## UDP-glycosyltransferase 75B1 (UGT75B1), Arabidopsis thaliana

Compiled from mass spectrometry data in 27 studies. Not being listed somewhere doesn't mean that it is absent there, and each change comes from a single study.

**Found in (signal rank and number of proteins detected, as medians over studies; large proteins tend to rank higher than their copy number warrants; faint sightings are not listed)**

  seedling (Arabidopsis thaliana with Actinacidiphila cocklensis)	rank 720 of 2400 (1 study)
  seedling (Arabidopsis thaliana with Actinacidiphila bryophytorum)	rank 750 of 2400 (1 study)
  seedling	rank 1200 of 4900 (12 studies, middle half 830 to 2300)
  shoot	rank 1700 of 5200 (4 studies, 460 to 3000)
  leaf	rank 1900 of 3200 (2 studies, 1900 to 2000)
  whole plant	rank 2500 of 4600 (5 studies, 1600 to 6800)
  root	rank 2800 of 5700 (4 studies, 1400 to 3300)
  leaf epidermis (Arabidopsis thaliana with Fusarium graminearum)	rank 2200 of 3600 (1 study)
  seed	rank 3600 of 7800 (1 study)

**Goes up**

  seeds of Arabidopsis thaliana accession Cvi-0 vs seeds of Arabidopsis thaliana accession Col-0; Cvi-0 vs Col-0, imbibed seeds, monosomal fraction: 2.1x (n=3)
  seeds of Arabidopsis thaliana accession Cvi-0 vs seeds of Arabidopsis thaliana accession Col-0; Cvi-0 vs Col-0, imbibed seeds, polysomal fraction: 4.5x (n=3)
  whole seedlings of Arabidopsis thaliana Col-0 grown 3 days in the dark; 24 h white light vs 0 h (etiolated): 1.6x (n=3)
  whole seedlings of Arabidopsis thaliana Col-0 grown 3 days in the dark; 72 h white light vs 0 h (etiolated): 2.5x (n=3)
  whole seedlings of Arabidopsis thaliana Col-0 grown 3 days in the dark; 96 h white light vs 0 h (etiolated): 2.2x (n=3)
  12-day-old Arabidopsis thaliana seedlings; snap33-1 mutant vs wild type: 3.2x (n=3)
  Arabidopsis thaliana plants; carbon starvation vs control with carbon, in atg5 knockout: 3.2x (n=4)
  Arabidopsis thaliana plants; nitrogen starvation vs control with nitrogen, in atg5 knockout: 1.5x (n=4)
  Arabidopsis thaliana plants; carbon starvation vs control with carbon, in atg7 knockout: 3.8x (n=4)
  Arabidopsis thaliana plants; carbon starvation vs control with carbon, in atg8 nine-gene mutant: 3.8x (n=4)

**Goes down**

  roots of 15-day-old Arabidopsis thaliana seedlings; ctu2 mutant vs wild type: 1.5x (n=6)
  seedlings of Arabidopsis thaliana Col-0; clpc1 mutant vs wild type: 1.6x (n=3)
  seedlings of Arabidopsis thaliana Col-0; gun1-101 clpc1 double mutant (20 days) vs wild type (11 days): 2.6x (n=3)
  3-day-old Arabidopsis thaliana seedlings; bpg2 mutant with heterozygous uS10c deletion vs wild type: 2.4x (n=3)
  axenic Arabidopsis thaliana seedlings grown in vitro for 24 days; chs5 mutant vs Col-0 wild type, both mock-inoculated: 2x (n=3)
  shoots of 15-day-old Arabidopsis thaliana seedlings; ctu2 mutant vs wild type: 1.5x (n=6)